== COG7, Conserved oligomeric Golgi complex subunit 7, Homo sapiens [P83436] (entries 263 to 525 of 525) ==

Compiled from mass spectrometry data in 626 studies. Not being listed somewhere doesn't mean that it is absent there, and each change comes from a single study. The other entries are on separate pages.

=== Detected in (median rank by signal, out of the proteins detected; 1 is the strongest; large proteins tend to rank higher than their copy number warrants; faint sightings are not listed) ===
- HEK293 Flp-In cells — no. 3600 of 8400 (1 study)
- T24 cells — no. 3400 of 7700 (2 studies, 3300 to 3600)
- cardiac endothelial cells — no. 3600 of 8400 (1 study)
- embryonic stem cells — no. 3300 of 7200 (5 studies, 2400 to 3700)
- skin — no. 2600 of 4400 (2 studies, 2200 to 3000)
- HEK293 cells — no. 3300 of 7100 (28 studies, middle half 2700 to 3900)
- HLE-B3 cells — no. 2700 of 4600 (1 study)
- EBC-1 cells — no. 3300 of 7100 (1 study)
- dermal fibroblasts — no. 3000 of 5700 (4 studies, 1600 to 3900)
- stem cell-derived islets — no. 2700 of 4700 (1 study)
- liver metastasis — no. 3300 of 7000 (1 study)
- peripheral blood mononuclear cells — no. 3100 of 6100 (2 studies, 3000 to 3200)
- iPSC-derived astrocytes — no. 3300 of 6800 (4 studies, 2700 to 3500)
- gingival fibroblasts (Homo sapiens with Human alphaherpesvirus 1) — no. 2900 of 5200 (1 study)
- endothelial cells — no. 2600 of 4300 (1 study)
- kidney — no. 2900 of 5400 (2 studies, 2800 to 3000)
- neural stem cells — no. 3600 of 8400 (2 studies, 3500 to 3800)
- Purkinje cells — no. 2300 of 3400 (1 study)
- A549 cells (Homo sapiens with Influenza A virus) — no. 3400 of 7100 (4 studies, 2100 to 4000)
- astrocytes — no. 2800 of 4800 (2 studies, 2400 to 3200)
- pluripotent stem cells — no. 3000 of 5600 (1 study)
- PC-3 cells — no. 3300 of 6900 (7 studies, 2200 to 3800)
- OCI-AML2 cells — no. 2900 of 5200 (2 studies, 2400 to 3400)
- CD8+ CAR-T cells — no. 3200 of 6400 (1 study)
- Calu-3 cells (Homo sapiens with Severe acute respiratory syndrome coronavirus 2) — no. 3500 of 7400 (3 studies, 2000 to 4600)
- DU145 cells — no. 3200 of 6200 (2 studies)
- SCaBER cells — no. 3000 of 5400 (1 study)
- cortical organoids — no. 3000 of 5400 (2 studies, 2600 to 3300)
- bone marrow plasma cells — no. 2800 of 4900 (2 studies, 2700 to 3000)
- iPSC-derived midbrain progenitor cells — no. 3300 of 6700 (1 study)
- HCT-15 cells — no. 3000 of 5400 (1 study)
- nasal epithelium ALI culture (Homo sapiens with Severe acute respiratory syndrome coronavirus 2) — no. 2700 of 4300 (1 study)
- neural progenitor cells — no. 3500 of 7300 (3 studies, 3200 to 4000)
- diffuse intrinsic pontine glioma cells — no. 2600 of 4100 (1 study)
- HEK293T cells — no. 3200 of 6400 (25 studies, middle half 2700 to 3700)
- tumor pericytes — no. 3000 of 5600 (1 study)
- PL-21 cells — no. 3100 of 5700 (1 study)
- A549 cells (Homo sapiens with Influenza B virus) — no. 3000 of 5300 (1 study)
- Ishikawa cells — no. 3000 of 5400 (2 studies, 2700 to 3300)
- MDA-MB-231 cells — no. 3300 of 6400 (13 studies, middle half 2600 to 3600)
- lung — no. 3500 of 7300 (4 studies, 3000 to 4000)
- jejunal enterocytes — no. 3200 of 6200 (1 study)
- bronchial epithelial cells (Homo sapiens with Severe acute respiratory syndrome coronavirus 2) — no. 3000 of 5400 (1 study)
- HUVEC — no. 3300 of 6500 (5 studies, 2500 to 4100)
- nasal epithelium ALI culture — no. 2700 of 4300 (1 study)
- PSN1 cells — no. 3900 of 8900 (1 study)
- ML-2 cells — no. 3200 of 5800 (1 study)
- iPSC-derived retinal pigment epithelium — no. 3600 of 7600 (1 study)
- MV4-11 cells — no. 3600 of 7400 (3 studies, 3300 to 3700)
- colon — no. 2800 of 4400 (3 studies, 1200 to 4000)
- cancer cell lines — no. 3500 of 6900 (2 studies, 3300 to 3700)
- HCC1937 cells — no. 2700 of 4100 (1 study)
- jejunal mucosa — no. 3400 of 6400 (1 study)
- pericytes — no. 3400 of 6500 (1 study)
- iPSC-derived macrophages — no. 3600 of 7200 (2 studies, 1600 to 5600)
- LS174T cells — no. 3300 of 6000 (1 study)
- OVCAR-8 cells — no. 3400 of 6600 (1 study)
- gastric cancer cell lines — no. 3700 of 7500 (1 study)
- PLB-985 cells — no. 3300 of 5900 (1 study)
- Huh7 cells — no. 3700 of 7500 (8 studies, middle half 3000 to 4000)
- OKF6/TERT1 cells — no. 2700 of 4100 (1 study)
- DAOY cells — no. 3300 of 5900 (2 studies)
- induced pluripotent stem cells — no. 3800 of 7700 (12 studies, middle half 3100 to 4400)
- PANC-1 cells — no. 3600 of 7200 (4 studies, 3200 to 4400)
- transplanted colon organoids — no. 2900 of 4700 (1 study)
- bladder cancer cell lines — no. 3000 of 4900 (1 study)
- THP-1 cells — no. 3400 of 6100 (7 studies, 700 to 4900)
- CD34+ hematopoietic stem/progenitor cells — no. 3600 of 7000 (1 study)
- skeletal muscle — no. 3100 of 5100 (1 study)
- SEM cells — no. 3900 of 8100 (1 study)
- dentate gyrus — no. 3000 of 4900 (1 study)
- retinal pigment epithelium — no. 3700 of 7100 (1 study)
- medulloblastoma tumor — no. 4000 of 8300 (1 study)
- SiHa cells (Homo sapiens with Human papillomavirus type 16) — no. 2700 of 3900 (1 study)
- OVCAR-3 cells — no. 4000 of 8700 (2 studies, 4000 to 4100)
- double-positive cells — no. 3300 of 5800 (1 study)
- limbal epithelial stem cells — no. 2800 of 4100 (1 study)
- low-grade serous ovarian carcinoma cell lines — no. 3200 of 5500 (1 study)
- glioma stem cells — no. 4000 of 8500 (2 studies, 3800 to 4300)
- ovarian carcinoma — no. 2900 of 4400 (1 study)
- cardiac organoids — no. 3500 of 6600 (1 study)
- T-ALL cells — no. 3800 of 7500 (1 study)
- dermal lymphatic endothelial cells — no. 3000 of 4600 (1 study)
- SW480 cells — no. 3900 of 7900 (5 studies, 3100 to 4900)
- patient-derived glioblastoma cells — no. 2800 of 4100 (1 study)
- H4 cells — no. 3200 of 5100 (1 study)
- KGN cells — no. 3000 of 4600 (2 studies, 2700 to 3200)
- iPSC-derived cardiomyocytes — no. 3600 of 6500 (3 studies, 2000 to 4500)
- EA.hy926 cells — no. 3900 of 7900 (2 studies, 3500 to 4400)
- MIA PaCa-2 cells — no. 3700 of 6900 (4 studies, 2500 to 4500)
- neurons — no. 3400 of 5800 (1 study)
- iPSC-derived myoblasts — no. 3400 of 5700 (1 study)
- pericytes (Homo sapiens with Human immunodeficiency virus 1 with Severe acute respiratory syndrome coronavirus 2) — no. 3600 of 6500 (1 study)
- HFF-1 cells (Homo sapiens with Human betaherpesvirus 5) — no. 3200 of 5100 (1 study)
- liver — no. 3500 of 6100 (5 studies, 2700 to 4800)
- AC16 cells — no. 3600 of 6500 (2 studies, 2900 to 4300)
- prostate cancer cells — no. 4100 of 8400 (2 studies, 4000 to 4200)
- HPNE cells — no. 3200 of 4900 (1 study)
- OV231 cells — no. 3800 of 7200 (1 study)
- Huh7 cells (Homo sapiens with Severe acute respiratory syndrome coronavirus 2) — no. 3900 of 7600 (1 study)
- Caco-2 cells (Homo sapiens with Severe acute respiratory syndrome coronavirus 2) — no. 3600 of 6300 (2 studies, 2600 to 4600)
- skin organoid epidermis — no. 3800 of 7100 (1 study)
- Panc 10.05 cells — no. 3300 of 5500 (1 study)
- SK-N-BE(2) cells — no. 3700 of 6800 (2 studies, 3500 to 4000)
- UT-7 cells — no. 3500 of 5900 (1 study)
- QBI-293 cells — no. 3800 of 7000 (1 study)
- iPSC-derived endothelial cells — no. 3700 of 6700 (1 study)
- colon cancer cells — no. 3600 of 6100 (1 study)
- KBM-7 cells — no. 4000 of 7500 (1 study)
- SK-MEL-2 cells — no. 3700 of 6600 (1 study)
- white matter — no. 3800 of 6900 (1 study)
- pericytes (Homo sapiens with Severe acute respiratory syndrome coronavirus 2) — no. 3700 of 6500 (1 study)
- VCaP cells — no. 3600 of 6300 (2 studies, 3300 to 3900)
- PNT1A cells — no. 3400 of 5300 (1 study)
- MEG-01 cells — no. 3900 of 7300 (2 studies, 3300 to 4500)
- hepatocytes — no. 3300 of 5200 (2 studies, 3200 to 3500)
- umbilical vein endothelial cells — no. 3600 of 6200 (2 studies, 3400 to 3800)
- Merkel cell carcinoma xenograft tumor (Homo sapiens with Mus musculus) — no. 4800 of 11000 (1 study)
- Calu-3 cells — no. 4000 of 7400 (2 studies, 3500 to 4500)
- MM.1S cells — no. 3600 of 5900 (5 studies, 1300 to 4000)
- SW620 cells — no. 3800 of 6800 (3 studies)
- OCI-AML5 cells — no. 3600 of 5900 (1 study)
- BE(2)-C cells — no. 4000 of 7400 (1 study)
- A2780 cells — no. 4100 of 7600 (2 studies, 3300 to 4900)
- OCI-AML3 cells — no. 3700 of 6000 (1 study)
- IMR-90 cells — no. 4100 of 7500 (1 study)
- KG-1 cells — no. 3700 of 6000 (1 study)
- MM6 cells — no. 3600 of 5900 (1 study)
- liver spheroids — no. 3700 of 5900 (1 study)
- NCI-H1975 cells — no. 4200 of 7900 (1 study)
- AMO-1 cells — no. 3500 of 5300 (1 study)
- jejunal enteroids — no. 3900 of 6700 (1 study)
- microglia — no. 4100 of 7200 (1 study)
- mobilized peripheral blood CD34+ cells — no. 4400 of 8300 (1 study)
- valve interstitial cells — no. 4200 of 7600 (1 study)
- pancreatic neuroendocrine neoplasm — no. 4000 of 7000 (1 study)
- medulloblastoma — no. 4300 of 7700 (2 studies, 3900 to 4600)
- memory T cells — no. 3600 of 5500 (1 study)
- BLM cells — no. 4300 of 7700 (1 study)
- synovial fibroblasts — no. 3800 of 6000 (1 study)
- EOL-1 cells — no. 3800 of 5900 (1 study)
- ME-1 cells — no. 3700 of 5800 (1 study)
- leukemic stem/progenitor cells — no. 4400 of 7800 (1 study)
- SK-MEL-147 cells — no. 4400 of 8000 (1 study)
- LGG275 astrocytoma cells — no. 3600 of 5300 (1 study)
- iPSC-derived cardiac cells — no. 4100 of 6800 (1 study)
- SKM-1 cells — no. 3800 of 6000 (1 study)
- A375R cells — no. 3700 of 5600 (1 study)
- skull — no. 3600 of 5100 (1 study)
- endothelial colony forming cells — no. 4600 of 8300 (1 study)
- astrocytes (Homo sapiens with Human immunodeficiency virus 1 with Severe acute respiratory syndrome coronavirus 2) — no. 3800 of 5600 (1 study)
- LPS141 cells — no. 4100 of 6600 (1 study)
- astrocytes (Homo sapiens with Severe acute respiratory syndrome coronavirus 2) — no. 3800 of 5600 (1 study)
- RCC4 cells — no. 4000 of 6300 (1 study)
- RS4;11 cells — no. 3900 of 5800 (1 study)
- SIG-M5 cells — no. 3900 of 5800 (1 study)
- Flp-In T-REx 293 cells — no. 4700 of 8300 (1 study)
- iPSC-derived midbrain dopaminergic neurons — no. 4300 of 6800 (2 studies, 4100 to 4400)
- brain — no. 3900 of 5700 (2 studies, 3400 to 4400)
- HaCaT cells (Homo sapiens with Human alphaherpesvirus 1) — no. 4000 of 5800 (1 study)
- MelJuSo cells — no. 4300 of 6700 (1 study)
- HUVEC-CS cells — no. 4000 of 5900 (1 study)
- DKFZ-BT66 cells — no. 4000 of 5700 (1 study)
- embryoid bodies — no. 4500 of 7200 (1 study)
- PEO1 cells — no. 4200 of 6300 (1 study)
- Mono-Mac-6 cells — no. 4100 of 6000 (1 study)
- HPAC cells — no. 4200 of 6100 (1 study)
- 293T cells — no. 4600 of 7600 (1 study)
- SW1990 cells — no. 4500 of 7000 (1 study)
- 293T cells (Homo sapiens with Severe acute respiratory syndrome coronavirus 2) — no. 4700 of 7600 (1 study)
- skin tumor — no. 4400 of 6500 (1 study)
- CD4+ T cells — no. 4900 of 7700 (2 studies, 4600 to 5200)
- iPSC-derived neurons — no. 5100 of 8200 (2 studies, 4500 to 5600)
- LNCaP AI cells — no. 4600 of 6700 (1 study)
- head and neck squamous cell carcinoma tumor — no. 5400 of 9200 (1 study)
- thoracic aorta — no. 4700 of 6800 (1 study)
- HMC3 cells — no. 5600 of 8200 (1 study)

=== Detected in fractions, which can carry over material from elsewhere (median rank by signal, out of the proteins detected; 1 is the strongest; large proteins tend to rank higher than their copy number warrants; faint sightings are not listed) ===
- SHEP21N cells, membranes — no. 430 of 3200 (1 study)
- fibroblasts, cytosol (Homo sapiens with Murine respirovirus) — no. 1200 of 5900 (1 study)
- fibroblasts, cytosol — no. 1200 of 6100 (1 study)
- fibroblasts, organelles (Homo sapiens with Murine respirovirus) — no. 1500 of 6700 (1 study)
- fibroblasts, organelles — no. 1600 of 6700 (1 study)
- naive pluripotent stem cells, chromatin — no. 1700 of 5600 (1 study)

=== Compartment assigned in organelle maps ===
- cytosol (UniProt gives Golgi) — U2OS cells, NCI-H1568 cells, NCI-H1975 cells, SGBS preadipocytes
- cytosol, including cytoskeleton (UniProt gives Golgi) — HCC827 cells, U251 cells

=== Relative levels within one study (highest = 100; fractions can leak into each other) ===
- MCF7 cells 100, LCC2 cells 86, SK-BR-3 cells 84, HCC70 cells 81, down to HCC1937 cells 55
- HCC1419 cells 100, MCF7 cells 86, T47D cells 69, HCC38 cells 65, down to BT-20 cells 47
- hepatic stellate cells 100, liver sinusoidal endothelial cells 81, hepatocytes 36, Kupffer cells 24
- foreskin fibroblasts 100, embryoid bodies 51, induced pluripotent stem cells 50
- HL-60 cells 100, PL-21 cells 87, ML-2 cells 86, PLB-985 cells 76, down to KG-1a cells 23
- PLC/PRF/5 cells 100, HepG2 cells 52, SNU-387 cells 49, HuH-1 cells 39, down to HuH-6 cells 10
- MCF7 cells 100, NCI-H2030 cells 67, SK-MEL-2 cells 55, A431 cells 53, down to LPS141 cells 36
- AsPC-1 cells 100, MIA PaCa-2 cells 89, PANC-1 cells 56, Panc 10.05 cells 50, down to SW1990 cells 26
- PLC/PRF/5 cells 100, HepG2 cells 52, SNU-387 cells 48, HuH-1 cells 40, down to Huh-6 cells 10
- fractions of neural stem cells: cytosol 100, whole 87, nucleus 24
- MOLM-16 cells 100, K562 cells 60, NOMO-1 cells 46
- fractions of MDA-MB-231 cells: small extracellular vesicles 100, blebbisomes 35, motile vesicles 30, large extracellular vesicles 22

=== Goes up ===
- EBV infection (14 days) vs uninfected — primary B cells isolated from human peripheral blood and cultured — 1.4x (n=3)
- EBV infection (28 days) vs uninfected — primary B cells isolated from human peripheral blood and cultured — 1.6x (n=3)
- triple-negative breast tumor vs matched adjacent non-tumor tissue — surgically resected breast tissue from patients with triple-negative breast cancer — 1.7x (n=9)
- day 70 vs day 0 of differentiation — human cerebral organoids derived from stem cells — 1.3x (n=4)
- day 120 vs day 0 of differentiation — human cerebral organoids derived from stem cells — 1.4x (n=4)
- STM METTL3 inhibitor vs DMSO — cultured human cells — 1.4x (n=4)
- MG132 vs DMSO in cysteine-free medium — human HEK293T cells — 2.2x (n=4)
- PSTK knockout vs wild type, both treated with BSO — human HT-1080 cells — 2.3x (n=5)
- ATG12 knockout vs wild type — human H9 embryonic stem cell-derived induced neurons at day 20 of differentiation — 1.3x (n=4)
- day 60 vs day 5 of maturation, cTnC D65A mutant — human iPSC-derived cardiomyocytes — 2x (n=3)
- day 7 of neuronal differentiation vs undifferentiated iPSCs — human KOLF2.1J iPSCs differentiated into neurons in culture — 3.9x (n=5)
- day 10 of neuronal differentiation vs undifferentiated iPSCs — human KOLF2.1J iPSCs differentiated into neurons in culture — 5.1x (n=5)
- day 14 of neuronal differentiation vs undifferentiated iPSCs — human KOLF2.1J iPSCs differentiated into neurons in culture — 6.7x (n=5)
- day 21 of neuronal differentiation vs undifferentiated iPSCs — human KOLF2.1J iPSCs differentiated into neurons in culture — 9.7x (n=5)
- day 28 of neuronal differentiation vs undifferentiated iPSCs — human KOLF2.1J iPSCs differentiated into neurons in culture — 4.4x (n=5)
- day 13 of differentiation vs day 0 iPSCs — human Ff-I01 iPSCs differentiated into hepatocyte-like cells in 2D culture — 1.5x (n=3)
- day 17 of differentiation vs day 0 iPSCs — human Ff-I01 iPSCs differentiated into hepatocyte-like cells in 2D culture — 2.4x (n=2)
- day 21 of differentiation vs day 0 iPSCs — human Ff-I01 iPSCs differentiated into hepatocyte-like cells in 2D culture — 1.8x (n=3)
- imatinib-resistant ImR vs parental K562, both drug-free — human K562 chronic myeloid leukemia cells and their imatinib-resistant derivative ImR — 1.3x (n=4)
- 10-fold excess cysteine vs complete medium (24 h) — human K562 cells — 1.6x (n=4)
- hepatocellular carcinoma tumor vs adjacent non-tumor tissue — liver tissue from patients with hepatocellular carcinoma — 3.2x (n=124)
- hepatocellular carcinoma tumor vs adjacent non-tumorous liver — immune cell-depleted cell pellets (tumor, hepatocyte and stromal cells) from liver tissue of patients with hepatocellular carcinoma — 1.7x (n=29)
- 10 nM R1881 vs ethanol vehicle — human LNCaP cells grown in charcoal-stripped serum medium — 1.6x (n=3)
- STARD7 shRNA knockdown vs control shRNA — human MCF7 breast cancer cells — 1.5x (n=3)
- day 59 duct-like organoids vs day 13 pancreatic progenitors — pancreatic cells differentiated in vitro from human embryonic stem cell line HUES8 — 1.5x (n=3)
- 10 µM TBBPA vs DMSO (8 days) — in vitro differentiated human SGBS adipocytes — 1.6x (n=4)
- 10 µM TCBPA vs DMSO (8 days) — in vitro differentiated human SGBS adipocytes — 1.5x (n=4)

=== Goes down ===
- thalidomide-degrader-resistant vs parental — human A1847 ovarian cancer cells — 1.7x (n=4)
- SARS-CoV-2 infection vs mock — primary human brain astrocytes cultured from healthy cortical tissue — 1.6x (n=3)
- HIV-1 and SARS-CoV-2 co-infection vs mock — primary human brain astrocytes cultured from healthy cortical tissue — 1.5x (n=3)
- invasive carcinoma vs FOXJ1-negative epithelium — laser-microdissected epithelial cells from human fallopian tube lesions and high-grade serous carcinoma — 1.6x (n=6)
- hypoxia (1% O2, 1 week) vs normoxia (21% O2) — human HEK293 wild-type cells — 1.5x (n=3)
- CerS6-Flag transfection vs empty vector — human HEK293T cells — 1.6x (n=4)
- day 11 vs day 7 of culture — human hematopoietic stem cells cultured ex vivo — quantified only in Day 7 (n=4)
- iPSC 201B7 vs parental dermal fibroblasts — human induced pluripotent stem cells 201B7 vs human dermal fibroblasts HDF1388 in culture — 2.9x (n=3)
- day 10 vs day 1 of differentiation, without IGF1 — primary human myotubes differentiated in culture from skeletal muscle myoblasts in serum-free medium — 1.6x (n=4)
- day 10 vs day 1 of differentiation, with IGF1 — primary human myotubes differentiated in culture from skeletal muscle myoblasts in serum-free medium — 1.8x (n=4)
- CTCF degradation by IAA (48 h) vs untreated — human SEM B-cell acute lymphoblastic leukemia cells carrying an auxin-inducible degron on CTCF — 1.3x (n=3)
- MZ1-resistant vs parental — human SUM159 breast cancer cells — 1.6x (n=4)
- TBXT-inhibiting DARPin D4 vs control DARPin E3_5, both with non-targeting sgRNA — human UM-Chor1 chordoma cells expressing Cas9 — 1.7x (n=3)

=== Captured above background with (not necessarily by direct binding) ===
- wild-type envelope pull-down vs control pull-down — anti-FLAG pull-downs from human HaCaT keratinocytes expressing FLAG-tagged dengue virus envelope protein — 5.1x (n=3)
- E273T envelope pull-down vs control pull-down — anti-FLAG pull-downs from human HaCaT keratinocytes expressing FLAG-tagged dengue virus envelope protein — 9.1x (n=3)
- wild-type envelope pull-down vs control pull-down — anti-FLAG pull-downs from human Huh7 cells expressing FLAG-tagged dengue virus envelope protein — 11x (n=3)
- E273T envelope pull-down vs control pull-down — anti-FLAG pull-downs from human Huh7 cells expressing FLAG-tagged dengue virus envelope protein — 13x (n=3)
- GFP-TSPN6 pull-down vs GFP alone — anti-GFP pull-downs from human MCF-7 cells overexpressing GFP-tagged proteins vs anti-GFP pull-downs from human MCF-7 cells overexpressing GFP — quantified only in GFP-TSPN6 (n=4)
- Flag-UBL3 pull-down vs Flag empty vector — anti-FLAG pull-downs from human MDA-MB-231 cells — quantified only in Flag-UBL3 (n=3)
- Rab27a-APEX2 pull-down vs NES-APEX2 pull-down — streptavidin pull-downs of biotinylated proteins from human umbilical vein endothelial cells (HUVEC) — 2.2x (n=3)
- Rab3b-APEX2 pull-down vs NES-APEX2 pull-down — streptavidin pull-downs of biotinylated proteins from human umbilical vein endothelial cells (HUVEC) — 2.9x (n=3)

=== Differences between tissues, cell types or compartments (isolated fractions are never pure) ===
- fibroblasts vs iPSCs — Homo sapiens — 2x higher (n=3)
- foreskin fibroblasts vs H9 embryonic stem cells — Homo sapiens — 1.4x higher (n=3)
- foreskin fibroblasts vs HS980 embryonic stem cells — Homo sapiens — 1.4x higher (n=3)
- nuclear fraction vs cytoplasmic fraction — Homo sapiens HEK293F cells — 1.7x higher (n=4)
- hepatic stellate cells vs hepatocytes — Homo sapiens — 2.8x higher (n=3)
- HepG2 cells vs PH5CH hepatocytes — Homo sapiens — 2.2x higher (n=3)
- HT-29 cells vs iPSCs — Homo sapiens — 1.5x higher (n=3)
- KURAMOCHI vs OVSAHO cells — Homo sapiens — 2.1x higher (n=6)
- KURAMOCHI vs NIHOVCAR3 cells — Homo sapiens — 2.5x higher (n=6)
- KURAMOCHI vs CAOV3 cells — Homo sapiens — 1.8x higher (n=6)
- MoVes vs small EVs — extracellular vesicles from human MDA-MB-231 breast cancer cells — 3x lower (n=3)
- nucleus vs whole cell input — human neural stem cells — 3.5x lower (n=4)
- nucleus vs cytosol — human neural stem cells — 4x lower (n=4)
- RKO cells vs iPSCs — Homo sapiens — 1.7x higher (n=3)
- fibroblast-like synoviocytes vs mesenchymal stromal cells — Homo sapiens — 1.9x lower (n=5)

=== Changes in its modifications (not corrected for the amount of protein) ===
- S506 phosphorylation (P83436): 10% serum (10 min) vs untreated — human cardiac myocytes (HCM) in culture — 1.7x lower (n=4)
- S506 phosphorylation (P83436): cisplatin for 24 h vs untreated, V5-CT45 cells — human OVCAR5 ovarian cancer cells — 1.8x lower (n=4)
- S506 phosphorylation (P83436): brigatinib (2.5 µM, 24 h) vs untreated — human OVCAR-8 ovarian cancer cells — 1.6x lower (n=3)